Mus musculus Hemgn – Hemogen

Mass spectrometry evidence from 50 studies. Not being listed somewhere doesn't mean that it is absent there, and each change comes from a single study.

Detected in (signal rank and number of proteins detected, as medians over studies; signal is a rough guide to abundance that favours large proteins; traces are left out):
* preMegE bone marrow progenitors — no. 550 of 4200 (1 study)
* femur — no. 700 of 6200 (1 study)
* bone marrow — no. 640 of 4400 (4 studies, 520 to 760)
* pelvis — no. 840 of 6100 (1 study)
* spleen — no. 1100 of 7500 (9 studies, middle half 420 to 1800)
* hematopoietic stem cells — no. 860 of 4900 (2 studies, 590 to 1100)
* forearm bone — no. 990 of 6400 (1 study)
* preCFU-E bone marrow progenitors — no. 870 of 4400 (1 study)
* T cells — no. 1500 of 7400 (1 study)
* lineage-negative bone marrow cells — no. 1100 of 4000 (1 study)
* calvaria — no. 1700 of 4600 (1 study)
* CD8+ T cells — no. 2200 of 6700 (7 studies, 1400 to 4700)
* cytotoxic T cells — no. 2300 of 6600 (5 studies, 1900 to 3900)
* Ba/F3 cells — no. 2200 of 5300 (2 studies, 1300 to 3100)
* testis — no. 2300 of 5900 (3 studies, 2300 to 2800)
* round spermatids — no. 2300 of 5200 (1 study)
* skeletal muscle — no. 1900 of 3700 (1 study)
* posterior presomitic mesoderm — no. 2900 of 7400 (1 study)
* anterior presomitic mesoderm — no. 3200 of 7500 (1 study)
* CD4+ T cells — no. 3100 of 6700 (4 studies, 2800 to 3900)
* activated splenocytes — no. 3100 of 5000 (1 study)
* somites — no. 3900 of 7500 (1 study)
* blood progenitor cells — no. 4500 of 8300 (1 study)
* liver — no. 4400 of 6800 (3 studies, 1500 to 5600)
* Th2 cells — no. 4700 of 7100 (1 study)

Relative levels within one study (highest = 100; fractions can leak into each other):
* spleen 100, bone marrow 66
* fractions of neural stem cells: nucleus 100, whole 34, cytosol 13

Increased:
* Myc knockout vs control [splenic follicular B cells from mice, sorted and activated in culture with anti-IgM and IL-4 for 24 h]: 2.3-fold (n=3)
* TLR9 ligand added vs none, in wild-type B cells stimulated with anti-IgM and anti-CD40 [splenic CD23+ B cells from mice, purified and stimulated in vitro]: 3.4-fold (n=4)
* TLR9 ligand added vs none, in Rock1 knockout B cells stimulated with anti-IgM and anti-CD40 [splenic CD23+ B cells from mice, purified and stimulated in vitro]: 3.7-fold (n=4)
* anti-CD40 + IL-4 (40 h) vs naive [B cells purified from lymph nodes of adult C57BL/6 mice]: 3.4-fold (n=3)

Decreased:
* anti-IgM (40 h) vs naive [B cells purified from lymph nodes of adult C57BL/6 mice]: 5.3-fold (n=3)
* anti-IgM + anti-CD40 + IL-4 (40 h) vs naive [B cells purified from lymph nodes of adult C57BL/6 mice]: 6.9-fold (n=3)
* anti-IgM + IL-4 (40 h) vs naive [B cells purified from lymph nodes of adult C57BL/6 mice]: 3.3-fold (n=3)
* GATA-2 -77 enhancer mutant vs wild type [FACS-sorted blood progenitor cells from mice]: 3.7-fold (n=3)
* adenine-induced chronic kidney disease vs control diet, both vehicle-treated [tibial bone marrow of adult male C57BL/6JCrl mice]: 2-fold (n=5)
* FOXK1 overexpression vs empty vector, non-stimulated [primary CD4+ T cells from mice transduced with a Foxk1 vector vs primary CD4+ T cells from mice transduced with an empty vector]: 1.5-fold (n=4)
* CD3/CD28 activation for 24 h vs non-stimulated, empty vector [primary CD4+ T cells from mice transduced with an empty vector]: 2.7-fold (n=4)
* CD3/CD28 activation for 48 h vs non-stimulated, empty vector [primary CD4+ T cells from mice transduced with an empty vector]: 3.5-fold (n=4)
* 4 weeks vs 1 week of age [liver of C57BL/6J mice]: quantified only in 1 week (n=10)
* 4 weeks vs 1 week of age [spleen of C57BL/6J mice]: 3.3-fold (n=10)
* 8 weeks vs 4 weeks of age [spleen of C57BL/6J mice]: 2.9-fold (n=10)
* NHWD870 (4 mg/kg, 3 weeks) vs untreated [testis of six-week-old male C57 mice]: 1.3-fold (n=3)

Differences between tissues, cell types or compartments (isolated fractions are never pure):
* nucleus vs whole cell input [mouse neural stem cells]: 3-fold higher (n=4)
* nucleus vs cytosol [mouse neural stem cells]: 7.7-fold higher (n=4)
* preCFU-E vs preMegE, both wild type [Mus musculus]: 1.9-fold lower (n=3)

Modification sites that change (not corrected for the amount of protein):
* S103 phosphorylation (Q9ERZ0): JAK2 V617F vs wild-type JAK2, both untreated [mouse Ba/F3 pro-B cells expressing JAK2]: quantified only in V617F untreated (n=4)
* S103 phosphorylation (Q9ERZ0): MEK inhibitor vs DMSO [mouse Ba/F3 pro-B cells expressing JAK2 V617F]: quantified only in DMSO (n=4)
* S124 phosphorylation (Q9ERZ0): JAK2 V617F vs wild-type JAK2, both untreated [mouse Ba/F3 pro-B cells expressing JAK2]: quantified only in V617F untreated (n=4)
* S158 phosphorylation (Q9ERZ0): JAK2 V617F vs wild-type JAK2, both untreated [mouse Ba/F3 pro-B cells expressing JAK2]: 31-fold higher (n=4)
* S171 phosphorylation (Q9ERZ0): JAK2 V617F vs wild-type JAK2, both untreated [mouse Ba/F3 pro-B cells expressing JAK2]: 23-fold higher (n=4)
* S171 phosphorylation (Q9ERZ0): MEK inhibitor vs DMSO [mouse Ba/F3 pro-B cells expressing JAK2 V617F]: 2.4-fold lower (n=4)
* S213 phosphorylation (Q9ERZ0): Ybx1 shRNA knockdown vs non-targeting shRNA [mouse Ba/F3 pro-B cells expressing JAK2 V617F]: 1.7-fold lower (n=4)
* S213 phosphorylation (Q9ERZ0): quizartinib (1.5 h) vs untreated [mouse Ba/F3 cells expressing FLT3-ITD with the insertion in the juxtamembrane domain]: 1.8-fold higher (n=4)
* S213 phosphorylation (Q9ERZ0): quizartinib (24 h) vs untreated [mouse Ba/F3 cells expressing FLT3-ITD with the insertion in the juxtamembrane domain]: 1.6-fold higher (n=4)
* S213 phosphorylation (Q9ERZ0): Dp1Tyb (three Dyrk1a copies) vs Dp1Tyb with Dyrk1a reduced to two copies [embryonic hearts of E13.5 mice]: 1.9-fold lower (n=5)
* S223 phosphorylation (Q9ERZ0): JAK2 V617F vs wild-type JAK2, both untreated [mouse Ba/F3 pro-B cells expressing JAK2]: 14-fold higher (n=4)
* S241 phosphorylation (Q9ERZ0): JAK2 V617F vs wild-type JAK2, both untreated [mouse Ba/F3 pro-B cells expressing JAK2]: quantified only in V617F untreated (n=4)
* S241 phosphorylation (Q9ERZ0): Ybx1 shRNA knockdown vs non-targeting shRNA [mouse Ba/F3 pro-B cells expressing JAK2 V617F]: 2-fold lower (n=4)
* S379 phosphorylation (Q9ERZ0): JAK2 V617F vs wild-type JAK2, both untreated [mouse Ba/F3 pro-B cells expressing JAK2]: 10-fold higher (n=4)
* S379 phosphorylation (Q9ERZ0): Ybx1 shRNA knockdown vs non-targeting shRNA [mouse Ba/F3 pro-B cells expressing JAK2 V617F]: 2.3-fold lower (n=4)
* S380 phosphorylation (Q9ERZ0): Ybx1 shRNA knockdown vs non-targeting shRNA [mouse Ba/F3 pro-B cells expressing JAK2 V617F]: 2.7-fold lower (n=4)
* S435 phosphorylation (Q9ERZ0): Ybx1 shRNA knockdown vs non-targeting shRNA [mouse Ba/F3 pro-B cells expressing JAK2 V617F]: quantified only in shNT control (n=4)
* S463 phosphorylation (Q9ERZ0): quizartinib (24 h) vs untreated [mouse Ba/F3 cells expressing FLT3-ITD with the insertion in the juxtamembrane domain]: 2.9-fold higher (n=4)